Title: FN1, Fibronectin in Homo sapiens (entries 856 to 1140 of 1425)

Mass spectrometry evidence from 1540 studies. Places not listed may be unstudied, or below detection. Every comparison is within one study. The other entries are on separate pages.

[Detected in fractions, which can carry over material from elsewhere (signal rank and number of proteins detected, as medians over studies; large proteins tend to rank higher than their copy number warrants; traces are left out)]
- HPDE cells, culture medium | #53 of 2000 (1 study)
- iPSC-derived astrocytes, extracellular vesicles | #74 of 3600 (1 study)
- cerebral organoids, culture medium | #11 of 79 (1 study)
- Capan-2 cells, culture medium | #30 of 560 (1 study)
- HEK293 cells, culture medium | #56 of 1900 (2 studies, 33 to 78)
- HFFF-TERT fibroblasts, cell surface | #55 of 1900 (2 studies, 48 to 62)
- bronchial epithelial cells, apical secretome | #29 of 500 (1 study)
- SW480 cells, extracellular vesicles | #58 of 2000 (1 study)
- JEG-3 cells, extracellular vesicles (Homo sapiens with Zika virus) | #53 of 1600 (1 study)
- trophectoderm stem cells, extracellular vesicles | #63 of 2300 (1 study)
- blood serum, IgA1 immune complex fraction | #9 of 45 (1 study)
- prefrontal cortex, extracellular matrix | #25 of 350 (1 study)
- left ventricle, extracellular matrix | #19 of 190 (1 study)
- palmar fascia, decellularized extracellular matrix | #30 of 430 (1 study)
- PANC-1 cells, extracellular vesicles | #75 of 2500 (1 study)
- blood plasma, depleted of abundant proteins (Homo sapiens with Salmonella enterica) | #28 of 350 (1 study)
- keratinocytes, integrin adhesion complexes | #58 of 1500 (1 study)
- KM12L4a cells, culture medium | #80 of 2700 (1 study)
- blood serum, depleted of abundant proteins | #33 of 440 (15 studies, middle half 21 to 62)
- bronchoalveolar lavage fluid, depleted of abundant proteins | #66 of 1700 (1 study)
- anterior tibialis tendon, interfascicular matrix | #17 of 110 (1 study)
- MCF-7 cells, extracellular vesicles | #75 of 2000 (4 studies, 4 to 120)
- blood plasma, extracellular vesicles (Homo sapiens with Leishmania infantum) | #29 of 300 (1 study)
- SK-MEL-147 cells, extracellular vesicles | #39 of 500 (1 study)
- Expi293F cells, extracellular vesicles | #94 of 2900 (1 study)
- blood plasma, depleted of abundant proteins | #42 of 520 (38 studies, middle half 32 to 75)
- HIPEC cells, extracellular vesicles | #86 of 2200 (1 study)
- angular gyrus, sarkosyl-insoluble fraction | #160 of 7500 (1 study)
- ascites, soluble fraction | #36 of 380 (1 study)
- MDA-MB-468 cells, culture medium | #92 of 2400 (1 study)
- podocytes, integrin adhesion complexes | #31 of 280 (1 study)
- lung scaffold, decellularized extracellular matrix | #43 of 480 (1 study)
- endothelial cells, insoluble aggregate fraction | #19 of 90 (1 study)
- H1299 cells, extracellular vesicles | #51 of 640 (1 study)
- MIA PaCa-2 cells, culture medium | #100 of 2600 (1 study)
- foreskin fibroblasts, nucleus | #140 of 4500 (1 study)
- fibroblasts, mitochondria | #100 of 2300 (1 study)
- hippocampus, extracellular matrix | #48 of 500 (1 study)
- fallopian tube, extracellular matrix-enriched fraction | #25 of 120 (1 study)
- N/TERT keratinocytes, cell surface | #120 of 2800 (1 study)
- AsPC-1 cells, culture medium | #88 of 1300 (1 study)
- blood serum, pH 11 aqueous phase fraction | #32 of 180 (1 study)
- primary hepatocytes, culture medium | #71 of 870 (1 study)
- HIPEC cells, extracellular vesicles (Homo sapiens with Human betaherpesvirus 5) | #120 of 2300 (1 study)
- saliva, extracellular vesicles | #88 of 1100 (1 study)
- lung, extracellular vesicles | #120 of 1800 (1 study)
- MHCC97L cells, culture medium | #91 of 1100 (1 study)
- NCI-H358 tumoroids, extracellular matrix extract | #140 of 2500 (1 study)
- liver, RIPA-insoluble fraction | #110 of 1600 (1 study)
- Man-13 embryonic stem cells, culture medium | #140 of 2300 (1 study)
- hBMSC-TERT cells, culture medium | #39 of 180 (1 study)
- blood, depleted of abundant proteins | #78 of 710 (1 study)
- pancreatic cancer cell lines, cell surface | #180 of 3600 (1 study)
- LN-308 cells, culture medium | #97 of 1100 (1 study)
- appendix, lysosome-enriched fraction | #140 of 2100 (1 study)
- HaCaT cells, culture medium | #92 of 890 (2 studies, 45 to 140)
- blood plasma, bead-enriched proteins | #49 of 240 (1 study)
- blood plasma, extracellular vesicles (Mus musculus with Homo sapiens with Plasmodium vivax) | #51 of 250 (1 study)
- CD4+ T cells, cell surface | #67 of 420 (1 study)
- iPSC-derived astrocytes, extracellular vesicles (Homo sapiens with JC polyomavirus) | #200 of 3600 (1 study)
- bone marrow, extracellular vesicles | #100 of 950 (1 study)
- gastric mucus, mucus | #120 of 970 (1 study)
- mammary epithelial cells, ribosomes | #110 of 880 (1 study)
- U-87 MG cells, extracellular vesicles | #55 of 210 (1 study)
- kidney machine perfusate, depleted of abundant proteins | #94 of 600 (1 study)
- parietal cortex, extracellular matrix | #95 of 590 (1 study)
- THP-1 macrophages, culture medium | #130 of 1100 (2 studies, 26 to 240)
- dermal fibroblasts, microfibrils | #65 of 270 (1 study)
- Huh7 cells, cytoplasm | #300 of 5700 (1 study)
- ovary, extracellular matrix-enriched fraction | #61 of 220 (1 study)
- IMR-90 cells, soluble fraction | #340 of 7100 (1 study)
- musculoskeletal amyloidoma, Congo red-positive regions | #66 of 260 (1 study)
- U2OS cells, microtubule-enriched residue | #220 of 2800 (1 study)
- SK-OV-3 cells, extracellular vesicles | #140 of 1200 (1 study)
- SupT1 cells, virions (Homo sapiens with Human immunodeficiency virus 1) | #83 of 370 (1 study)
- glioblastoma cells, mitochondria-associated membranes | #370 of 7500 (1 study)
- aortic valve, extracellular vesicles | #130 of 900 (1 study)
- pancreatic ductal adenocarcinoma cells, secretome | #240 of 3100 (1 study)
- SW480 cells, culture medium | #270 of 3700 (2 studies, 99 to 440)
- skin, cellular extract | #170 of 1500 (1 study)
- NCI-H358 cells in decellularized lung scaffold, extracellular matrix extract (Homo sapiens with Rattus norvegicus) | #250 of 3000 (1 study)
- virions (Zaire ebolavirus with Homo sapiens) | #270 of 3300 (1 study)
- BEL-1 cells, cell surface | #230 of 2300 (1 study)
- MRC-5 cells, membranes | #250 of 2800 (1 study)
- liver, microsomes | #300 of 3800 (1 study)
- MEG-01 cells, secretome | #250 of 2300 (1 study)
- pancreatic cells, culture medium | #100 of 370 (1 study)
- virions (Human betaherpesvirus 5 with Homo sapiens) | #260 of 2300 (2 studies, 10 to 510)
- cingulate gyrus, sarkosyl-insoluble fraction | #180 of 1100 (1 study)
- seminal plasma, extracellular vesicles | #260 of 2200 (1 study)
- urine, extracellular vesicles | #180 of 960 (6 studies, 26 to 310)
- C91/PL cells, virions (Homo sapiens with Human T-lymphotropic virus 1) | #280 of 2100 (1 study)
- PANC-1 cells, culture medium | #290 of 2200 (2 studies, 96 to 490)
- Brodmann area 39 cortex, sarkosyl-insoluble fraction | #220 of 1200 (1 study)
- lung, soluble fraction | #310 of 2300 (1 study)
- HPDE6-C7 cells, cell-derived extracellular matrix | #170 of 570 (1 study)
- cerebral cortex, sarkosyl-insoluble fraction | #310 of 1800 (1 study)
- MOLM-13 cells, mitochondria | #340 of 2100 (1 study)
- HCT116 cells, culture medium | #360 of 2500 (1 study)
- HL-60 cells, nucleus | #320 of 1900 (1 study)
- endometrial tumor, extracellular vesicles | #230 of 900 (1 study)
- pancreatic cancer cell lines, culture medium | #320 of 1800 (1 study)
- MCF10A cells, extracellular vesicles | #310 of 1500 (2 studies, 5 to 610)
- Huh7 cells, polysomes (Homo sapiens with Dengue virus) | #240 of 880 (1 study)
- BxPC-3 cells, culture medium | #400 of 2600 (1 study)
- OVCAR-8 cells, cell surface | #300 of 1300 (1 study)
- Huh7 cells, polysomes (Homo sapiens with Zika virus) | #250 of 960 (1 study)
- myoblasts, membranes | #470 of 3000 (1 study)
- pancreatic cancer stem cells, culture medium | #330 of 1400 (1 study)
- brain, sarkosyl-insoluble fraction | #450 of 2500 (1 study)
- Huh7 cells, polysomes | #290 of 990 (1 study)
- 16HBE14o- cells, microvesicles | #580 of 3800 (1 study)
- colorectal cancer organoids, culture medium | #600 of 3700 (1 study)
- breast cancer cell lines, culture medium | #380 of 1500 (1 study)
- BJ fibroblasts, protein aggregates | #390 of 1500 (1 study)
- ARPE-19 cells, extracellular vesicles | #420 of 1700 (1 study)
- RPMI 8226 cells, cell surface | #560 of 2900 (2 studies, 220 to 890)
- EBV B lymphoblastoid cells, cell surface | #540 of 2700 (1 study)
- OMM2.5 cells, extracellular vesicles | #430 of 1600 (1 study)
- RS4;11 cells, cell surface | #570 of 2600 (1 study)
- BV-173 cells, cell surface | #570 of 2500 (1 study)
- foreskin fibroblasts, cytoplasm | #940 of 5900 (1 study)
- U2OS cells, chromatin | #750 of 3600 (2 studies, 600 to 900)
- PNT2 cells, membranes | #760 of 3000 (1 study)
- A549 cells, early endosomes (Homo sapiens with Influenza A virus) | #1500 of 7400 (1 study)
- A549 cells, late endosomes (Homo sapiens with Influenza A virus) | #1500 of 7200 (1 study)
- LS1034 cells, culture medium | #1400 of 5700 (1 study)

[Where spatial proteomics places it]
- endoplasmic reticulum (UniProt gives secreted and extracellular space) | MRC-5 cells, fibroblasts, HFFF2 cells, A549 cells

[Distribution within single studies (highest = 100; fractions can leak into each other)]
- thyroid cancer cells 100, liver cancer cell lines 34, central nervous system cancer cell lines 27, pleura cancer cell lines 27, down to autonomic ganglia cancer cell lines 6
- hCMEC/D3 cells plasma membrane 100, hCMEC/D3 cells crude membranes 55, HBMEC/ciB cells plasma membrane 52, HBMEC/ciB cells crude membranes 45
- HCC1569 cells 100, BT-549 cells 81, HCC1937 cells 75, HCC1954 cells 50, down to LCC2 cells 24
- SUM149PT cells 100, MDA-MB-157 cells 96, BT-20 cells 78, HCC38 cells 66, down to MCF7 cells 30
- BT-549 cells 100, HCC2157 cells 70, MDA-MB-231 cells 69, MDA-MB-468 cells 62, down to MDA-MB-453 cells 41
- hepatic stellate cells 100, Kupffer cells 88, liver sinusoidal endothelial cells 76, hepatocytes 9
- foreskin fibroblasts 100, embryoid bodies 5, induced pluripotent stem cells 5
- induced pluripotent stem cells 100, RKO cells 44, HT-29 cells 38
- foreskin fibroblasts 100, embryoid bodies 27, embryonic stem cells 15
- foreskin fibroblasts 100, embryoid bodies 54, embryonic stem cells 17
- HL-60 cells 100, Kasumi-1 cells 38, ML-2 cells 7, THP-1 cells 7, down to HEL92.1.7 cells 1
- RPMI-7951 cells 100, SK-MEL-3 cells 74, SK-MEL-1 cells 33, G-361 cells 12, down to A375 cells 4
- Kasumi-10 cells 100, MN-60 cells 30, COG-LL-394h cells 26, COG-LL-317 cells 21, down to MOLT-4 cells 4
- MDA-MB-231 cells extracellular vesicles 100, MCF7 cells extracellular vesicles 6, ZR-75 cells extracellular vesicles 4, MDA-MB-453 cells extracellular vesicles 2
- SU.86.86 cells 100, TT cells 47
- foreskin fibroblasts 100, 2102Ep cells 8
- fibroblastic foci 100, mature scar 13, lung alveoli 11
- cerebellar cortex 100, spinal cord 72, cerebellar white matter 69, dorsal subventricular zone 43, down to medial ganglionic eminence 8
- PNT2 cells membranes 100, Caco-2 cells membranes 49
- HFE cells 100, NUGC cells 18
- iPSC-derived endothelial cells 100, HUVEC 11, induced pluripotent stem cells 1
- SK-N-AS cells 100, CAL-33 cells 73, HEK293T cells 30, Jurkat cells 16
- white adipose tissue 100, stromal vascular fraction 16, adipocytes 1
- RPE1 cells 100, U2OS cells 10, HEK293T cells 2, HCT116 cells 1
- HuH-6 cells 100, SNU-182 cells 76, HepG2 cells 46, HuH-1 cells 32, down to HLE cells 1
- LPS141 cells 100, SK-MEL-2 cells 36, BLM cells 19, SK-MEL-147 cells 16, down to NCI-H2030 cells 6
- SW1990 cells 100, HPAC cells 27, PANC-1 cells 22, Panc 10.05 cells 20, down to AsPC-1 cells 4
- HepG2 cells 100, K562 cells 75, Jurkat cells 55, LNCaP cells 20, down to RKO cells 1
- Huh-6 cells 100, SNU-182 cells 76, HepG2 cells 46, HuH-1 cells 32, down to HLE cells 1
- NCI-H1975 cells culture medium 100, NCI-H1437 cells culture medium 7, NCI-H23 cells culture medium 3
- fractions of blood serum: polymeric IgA1 fraction 100, IgA1 immune complex fraction 32, monomeric IgA1 fraction 15
- astrocytes 100, GIN28 cells 32, GIN8 cells 7, GIN31 cells 2
- astrocytes membranes 100, GIN28 cells membranes 23, GIN8 cells membranes 15, GIN31 cells membranes 5
- pancreatic stellate cells 100, PANC-1 and stellate cell co-culture 14
- JHOC-5 cells 100, KURAMOCHI cells 42, SK-OV-3 cells 16, CaOV3 cells 6, down to OVSAHO cells 2
- gastric tumor stroma 100, gastric tumor tissue immune cells 18, gastric tumor tissue 15
- fractions of neural stem cells: nucleus 100, cytosol 10, whole 8
- blood plasma 100, dermal interstitial fluid 46, red blood cells 1
- fractions of aorta: anion exchange early peak 100, anion exchange late peak 52, whole extract 27
- fractions of aorta: heparin cation exchange peak 100, anion exchange late peak 72, whole extract 31
- fractions of MDA-MB-231 cells: small extracellular vesicles 100, large extracellular vesicles 9, motile vesicles 2, blebbisomes 1

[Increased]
- 6 Gy irradiation (48 h) vs untreated, in PBRM1 knockout cells [human 1BR3-hTERT immortalized fibroblasts]: 2.8x (n=2)
- long-term zinc treatment vs untreated [human 22Rv1 prostate cancer cells]: 25x (n=3)
- PeS-9 (4 µM, 48 h) vs DMSO vehicle [human 22Rv1 prostate cancer cells]: 1.5x (n=3)
- 22Rv1 prostate cancer cells vs benign RWPE-1 cells, both in MEM [human 22Rv1 prostate cancer cells vs human RWPE-1 benign prostate epithelial cells]: quantified only in 22Rv1 (n=3)
- CR-1-31-B (10 nM, 36 h) vs DMSO [human A375 melanoma cells]: 3.3x (n=4)
- BRAF-inhibitor-resistant A375R vs parental A375, both DMSO-treated [BRAF-inhibitor-resistant human A375R melanoma cells selected with PLX4032 vs human A375 melanoma cells]: 2.2x (n=4)
- actinomycin D + nutlin-3a vs untreated [human A549 lung carcinoma cells (lysate)]: 1.8x (n=3)
- RTCB knockout vs non-targeting control, both pre-treated with interferon alpha [human A549 lung adenocarcinoma cells pre-treated with interferon alpha]: 2.8x (n=4)
- dexamethasone (1 µM, 48 h) vs untreated [human A549 lung adenocarcinoma cells]: 3x (n=4)
- IFN-beta deltaS13 10x vs mock [human A549 lung epithelial cells carrying an ISG15-promoter Renilla reporter (AIR cells)]: 1.6x (n=3)
- doxycycline-induced EWSR1-FLI1 knockdown vs untreated [human A673 Ewing sarcoma cells with doxycycline-inducible EWSR1-FLI1 shRNA]: 3.6x (n=3)
- TGF-β1 (2 ng/ml, days 7-13) vs untreated, both at day 13 [primary human alveolar type 2 epithelial cells cultured in decellularized human lung slices (newly synthesized proteins)]: 11x (n=4)
- LPS (24 h) vs untreated [differentiated polarized monolayers of human ARPE-19 cells]: 1.8x (n=3)
- Crohn's disease affected area vs control [ascending colon biopsies from pediatric patients]: 1.9x (n=32)
- ulcerative colitis affected area vs control [ascending colon biopsies from pediatric patients]: 3.1x (n=30)
- ulcerative colitis affected area vs non-affected area [ascending colon biopsies from pediatric patients]: 3.2x (n=9)
- ML-792 (SUMOi) vs DMSO, 24 h after induction [chromatin fraction of human BLaER1 cells]: 2.4x (n=3)
- MIS-C fully recovered vs MIS-C acute stage [blood plasma of children]: 4.7x (n=8)
- 1 month after liposomal amphotericin B treatment vs active disease before treatment [plasma-derived extracellular vesicles from patients with visceral leishmaniasis]: 2.5x (n=3, technical repeats)
- preterm vs term birth, on day 1 of life [circulating extracellular vesicles from blood plasma of preterm neonates vs circulating extracellular vesicles from blood plasma of term neonates]: 4x (n=5)
- third trimester vs first trimester, unassisted conception [blood plasma of women with a live birth after infertility]: 4.4x (n=4)
- 100 µM paraquat (24 h) vs untreated [primary human brain microvascular endothelial cells expanded in culture]: 2.2x (n=3)
- triple-negative breast tumor vs matched adjacent non-tumor tissue [surgically resected breast tissue from patients with triple-negative breast cancer]: 2.7x (n=9)
- 3D culture vs 2D culture [human C3A hepatocellular carcinoma cells]: 5x (n=3)
- alpha variant SARS-CoV-2 (7 days) vs not infected [human Calu-3 lung adenocarcinoma cells]: 1.6x (n=3)
- IFNα2a vs untreated [cell surface-enriched proteins from primary human CD14+ monocytes cultured overnight]: 1.9x (n=5)
- subarachnoid hemorrhage vs control [cerebrospinal fluid from human patients]: 1.4x (n=4)
- doxycycline-induced EWSR1-FLI1 knockdown vs untreated [human CHLA-10 Ewing sarcoma cells with doxycycline-inducible EWSR1-FLI1 shRNA]: 1.5x (n=3)
- colon tumour vs non-tumour mucosa [extracellular vesicles isolated from the interstitium of human colon tissue]: 2.8x (n=10)
- colorectal cancer vs adenoma [colorectal carcinoma tissue vs colorectal adenoma tissue]: 4.4x (n=30)
- colorectal adenocarcinoma vs matched benign colonic mucosa [colorectal adenocarcinoma tissue of colorectal cancer patients vs colonic mucosa of colorectal cancer patients]: 1.7x (n=15)
- Toxoplasma gondii infection vs uninfected [cultured human cells]: quantified only in infected (n=6)
- covalent PIN1 inhibitor CL41 vs DMSO [cultured human cells]: 1.7x (n=2)
- covalent PIN1 inhibitor CL71 vs DMSO [cultured human cells]: 1.4x (n=2)
- covalent PIN1 inhibitor CL74 vs DMSO [cultured human cells]: 1.5x (n=2)
- Torin vs DMSO [cultured human cells (FamC set)]: 1.4x (n=4)
- 3D bioreactor vs 2D plate culture, exomeres [conditioned medium of human DiFi colorectal cancer cells]: 14x (n=3)
- 3D bioreactor vs 2D plate culture, supermeres [conditioned medium of human DiFi colorectal cancer cells]: quantified only in Supermere 3D (n=3)
- normal human serum vs heat-inactivated human serum [purified Chlamydia trachomatis L2 elementary bodies after incubation with human serum]: 290x (n=3)
- embryoid body differentiation vs undifferentiated stem cells [embryoid bodies differentiated from human H9 embryonic stem cells vs human H9 embryonic stem cells]: 1.8x (n=3)
- embryoid body differentiation vs undifferentiated stem cells [embryoid bodies differentiated from human HS980 embryonic stem cells vs human HS980 embryonic stem cells]: 3x (n=3)
- NFE2L2 siRNA vs control siRNA [Triton-soluble protein fraction of primary human endothelial cells in culture]: 3.8x (n=4)
- UVA irradiation (7 days) vs unirradiated [primary normal human epidermal keratinocytes (NHEK) expanded in culture]: 5.8x (n=3)
- toxic epidermal necrolysis vs healthy skin [pan-cytokeratin-positive keratinocytes laser-microdissected from FFPE skin biopsies of people]: 2.2x (n=5)
- Barrett's esophagus vs normal esophagus [esophageal biopsies from humans]: 3.2x (n=5)
- doxycycline-induced EWSR1-FLI1 knockdown vs untreated [human EW-1 Ewing sarcoma cells with doxycycline-inducible EWSR1-FLI1 shRNA]: 3.6x (n=3)
- doxycycline-induced EWSR1-ERG knockdown vs untreated [human EW-3 Ewing sarcoma cells with doxycycline-inducible EWSR1-ERG shRNA]: 2x (n=3)
- invasive carcinoma vs FOXJ1-negative epithelium [laser-microdissected epithelial cells from human fallopian tube lesions and high-grade serous carcinoma]: 2.1x (n=6)
- cerebral amyloid angiopathy vs non-demented controls (Braak 0-3) [frontal cortex tissue homogenates from human donors]: 1.6x (n=5)
- differentiated glioma cells vs glioma stem-like cells [conditioned medium of patient-derived human glioblastoma cell lines MGG4, MGG6 and MGG8]: 7.7x (n=3)
- 5 µM FRB44 vs untreated [patient-derived GNS166 glioma stem cells cultured as adherent neural stem cell cultures]: 2x (n=4)
- 5 µM FRB56 vs untreated [patient-derived GNS166 glioma stem cells cultured as adherent neural stem cell cultures]: 2.1x (n=4)
- USP18 knockout vs wild type, both treated with IFN [human HAP1 cells]: 2.1x (n=3)
- TGFB1 (10 ng/mL, 48 h) vs untreated [human HCCLM3 hepatocellular carcinoma cells]: 2.1x (n=3)
- miR-497-5p mimic vs negative control mimic [human HCT116 colorectal cancer cells]: 1.7x (n=3)
- ATP5F1B knockout vs wild type [human HEK293 cells]: 4x (n=3)
- SDHA knockout vs control [human HEK293 cells]: 3.3x (n=3)
- cPDS vs untreated [human HEK293T cells]: 2x (n=5)
- testosterone, follistatin and myokine cocktail combined vs untreated [human embryonic stem cell-derived skeletal muscle myotubes (GENEA016 line) differentiated in culture]: 2x (n=3)
- MG132 (from 2 h after infection) vs no MG132, in vaccinia virus infection at 12 h [human HFFF-TERT fibroblasts]: 1.3x (n=3)
- CD44 siRNA knockdown vs control [human Hs578T breast cancer cells]: 2.1x (n=3)
- miR-940 overexpression vs control pre-miR transfection [human HT-1080 fibrosarcoma cells]: 1.9x (n=4)
- ADAM15 siRNA knockdown vs non-targeting control siRNA [serum-free conditioned medium of human HTB94 chondrosarcoma cells]: 2x (n=3)
- ionizing radiation-induced senescence vs proliferating cells [human hTERT RPE-1 retinal pigment epithelial cells]: 4.6x (n=4)
- 10 mM FAC vs untreated [human Huh7 hepatoma cells]: 2.6x (n=4)
- 10 mM FAC with copper vs untreated [human Huh7 hepatoma cells]: 2.5x (n=4)
- replicative senescent vs proliferative cells [human IMR90 lung fibroblasts]: 1.9x (n=4)
- replicative senescence vs proliferative cells [human IMR90 lung fibroblasts]: 1.5x (n=4)
- replicative senescence vs proliferative [human IMR90 lung fibroblasts]: 1.8x (n=4)
- induced hepatocytes vs iPSCs, both control [induced hepatocytes differentiated from human iPSCs in culture vs human induced pluripotent stem cells]: 9.7x (n=5)
- Ngn2-induced neurons (18 days) vs hiPSCs [human hiPSC-derived Ngn2-induced neurons vs human hiPSCs]: 3.7x (n=2)
- differentiation time point 10 vs time point 1 [human iPSC-derived NGN2-induced glutamatergic neurons]: 3.7x (n=2)
- FAM134A/B/C triple knockout vs wild type [day-12 induced neurons derived from human H9 embryonic stem cells]: 1.8x (n=3)
- FAM134A/B/C and TEX264 quadruple knockout vs wild type [day-12 induced neurons derived from human H9 embryonic stem cells]: 2x (n=3)
- FAM134A/B/C, TEX264 and CCPG1 quintuple knockout vs wild type [day-12 induced neurons derived from human H9 embryonic stem cells]: 3x (n=3)
- ATG12 knockout vs wild type [day-12 induced neurons derived from human H9 embryonic stem cells]: 3.3x (n=3)
- pro-fibrotic conditions (no bFGF, higher seeding density) vs control (bFGF) [decellularized extracellular matrix deposited by iPSC-derived cardiac fibroblasts]: 2.9x (n=3)
- day 60 vs day 5 of maturation, cTnC D65A mutant [human iPSC-derived cardiomyocytes]: 2.7x (n=3)
- iPSC-derived endothelial cells (day 21) vs undifferentiated iPSCs [human iPSC-derived endothelial cells vs human induced pluripotent stem cells]: 95x (n=3)
- day 17 of differentiation vs day 0 [human induced pluripotent stem cells differentiated into keratinocytes in culture]: 15x (n=5)
- IL-4 (48 h) vs untreated [macrophages differentiated from human induced pluripotent stem cells]: 7.6x (n=3)
- day 4 of differentiation vs day 0 iPSCs [human Ff-I01 iPSCs differentiated into hepatocyte-like cells in 2D culture]: 9.1x (n=2)
- day 7 of differentiation vs day 0 iPSCs [human Ff-I01 iPSCs differentiated into hepatocyte-like cells in 2D culture]: 5.1x (n=3)
- day 9 of differentiation vs day 0 iPSCs [human Ff-I01 iPSCs differentiated into hepatocyte-like cells in 2D culture]: 15x (n=3)
- day 11 of differentiation vs day 0 iPSCs [human Ff-I01 iPSCs differentiated into hepatocyte-like cells in 2D culture]: 51x (n=3); this study has 3 more such comparisons
- activation for 6 h vs unstimulated [human Jurkat T cells]: 1.6x (n=3)
- activation for 18 h vs unstimulated [human Jurkat T cells]: 1.9x (n=3)
- pitavastatin (24 h) vs DMSO, in BRAF-inhibitor resistant cells [human K029A melanoma cells]: 2.4x (n=3)
- pitavastatin (24 h) vs DMSO, in LacZ-expressing cells [chronically BRAF-inhibitor adapted human K029A melanoma cells]: 1.5x (n=3)
- PMA vs untreated, in SNORD91A-inactivated cells [human K562 cells with SNORD91A gene inactivated]: 4.1x (n=4)
- CDS2 knockout vs control sgRNA [human K562 leukemia cells]: 2.1x (n=4)
- ATP6V1E1 knockdown vs non-targeting control [lysosomes isolated by Lyso-IP from human K562 CRISPRi cells (total lysosomal extract)]: 2.7x (n=3)
- imatinib-resistant ImR vs parental K562, both drug-free [human K562 chronic myeloid leukemia cells and their imatinib-resistant derivative ImR]: 1.5x (n=4)
- day 34 vs day 22 of differentiation [kidney organoids differentiated from human induced pluripotent stem cells]: 3.6x (n=3)
- TGF-β1 (72 h) vs untreated [culture medium of human kidney PDGFRβ+ mesenchymal cells]: 1.4x (n=3)
- hepatocellular carcinoma tumor vs adjacent non-tumor tissue [liver tissue from patients with hepatocellular carcinoma]: 3.6x (n=124)
- hepatocellular carcinoma tumor vs matched adjacent non-tumor tissue [liver tissue of hepatocellular carcinoma patients]: 5x (n=8)
- liver metastasis vs normal adjacent colon mucosa [liver tissue of patients with metastatic colorectal cancer vs colon tissue of patients with metastatic colorectal cancer]: 6x (n=4)
- severe alcohol-related hepatitis vs healthy liver [RIPA-soluble protein fraction of human liver tissue]: 3.1x (n=11)
- severe alcohol-related hepatitis vs alcohol-related cirrhosis [RIPA-soluble protein fraction of human liver tissue]: 2.3x (n=12)
- LNCaP prostate cancer cells vs benign RWPE-1 cells, both in MEM [human LNCaP prostate cancer cells vs human RWPE-1 benign prostate epithelial cells]: quantified only in LNCaP (n=3)
- TGFb vs serum-free medium alone [human LX2 hepatic stellate cells]: 1.5x (n=3)
- A-83-01 vs no inhibitor, both with TGFb [human LX2 hepatic stellate cells]: 1.6x (n=3)
- TGF-β1 vs untreated [human LX-2 hepatic stellate cell line lysates]: 3x (n=6)
- TGF-β1 vs untreated [conditioned medium of human LX-2 hepatic stellate cell line]: 3.3x (n=4)
- M2a vs M1 polarization, both in 2D culture [human macrophages cultured on type I collagen]: 72x (n=2)
- M2a vs M1 polarization, both in 3D collagen gel [human macrophages cultured on type I collagen]: 13x (n=2)
- TGF-β1 (10 days) vs untreated [human MCF10A cells]: 15x (n=2)
- palbociclib (7 days) vs DMSO, in serum-containing medium [human MDA-MB-231 breast cancer cells]: 3.2x (n=2)
- palbociclib (7 days) vs DMSO, serum-free medium for the last 24 h [human MDA-MB-231 breast cancer cells]: 2.2x (n=3)
- palbociclib (7 days) vs DMSO [serum-free culture medium of human MDA-MB-231 breast cancer cells]: 1.4x (n=3)
- CPYPP (10 µM, 24 h) vs untreated [human MDA-MB-435 cells]: 1.9x (n=2)
- doxycycline-induced EWSR1-FLI1 knockdown vs untreated [human MHH-ES-1 Ewing sarcoma cells with doxycycline-inducible EWSR1-FLI1 shRNA]: 5.6x (n=3)
- CAF-induced MDSC vs immature dendritic cells [monocyte-derived myeloid cells from healthy human blood donors]: 10x (n=3)
- TGFb1 (20 ng/ml, 5 h) vs untreated, both with control siRNA [conditioned medium of immortalized Duchenne muscular dystrophy human myotubes]: 3.4x (n=3)
- TGFb1 (20 ng/ml, 5 h) vs untreated, both with SETDB1 knockdown [conditioned medium of immortalized Duchenne muscular dystrophy human myotubes]: 2.1x (n=3)